# tRNA hydroxylation protein P1 (trhP1), Bacillus subtilis

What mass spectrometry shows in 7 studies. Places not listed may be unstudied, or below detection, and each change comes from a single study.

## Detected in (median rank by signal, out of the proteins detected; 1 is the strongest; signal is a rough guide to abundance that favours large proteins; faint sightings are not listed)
cultured cells — #580 of 1700 (6 studies, 330 to 900)
pellicle biofilm — #760 of 2500 (1 study)

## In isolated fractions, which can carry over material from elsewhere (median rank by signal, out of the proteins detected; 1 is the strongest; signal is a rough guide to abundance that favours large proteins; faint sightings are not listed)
cultured cells, soluble fraction — #300 of 1700 (1 study)

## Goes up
Bacillus subtilis 168 cells grown in LB; ymcA deletion vs wild type, late exponential phase: 2× (n=4)
Bacillus subtilis 168 cells grown in LB; ymcA deletion vs (p)ppGpp0 parent, late exponential phase: 1.9× (n=4)

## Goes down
Bacillus subtilis PY79 wild-type cells; 3% ethanol (60 min) vs untreated: 2.5× (n=3)
Bacillus subtilis PY79 cells with clean deletion of rsbRA-rsbS and all other stressosome components; 3% ethanol (60 min) vs untreated, in stressosome deletion strain: 2.6× (n=3)
Bacillus subtilis PY79 cells with stop codons in rsbRA and rsbS and deletion of other stressosome components; 3% ethanol (60 min) vs untreated, in rsbRA/rsbS stop-codon strain: 2.9× (n=3)
Bacillus subtilis 168 cells grown in LB; transition phase vs late exponential phase, wild type: 2.1× (n=4)
Bacillus subtilis 168 cells grown in LB; transition phase vs late exponential phase, ymcA deletion: 2.3× (n=4)
Bacillus subtilis 168 cells grown in LB; transition phase vs late exponential phase, (p)ppGpp0 mutant: 1.6× (n=4)
pellicle biofilm of Bacillus subtilis NCIB 3610; 20 h vs 8 h of biofilm growth: 12× (n=3)
pellicle biofilm of Bacillus subtilis NCIB 3610; 32 h vs 8 h of biofilm growth: 7.3× (n=3)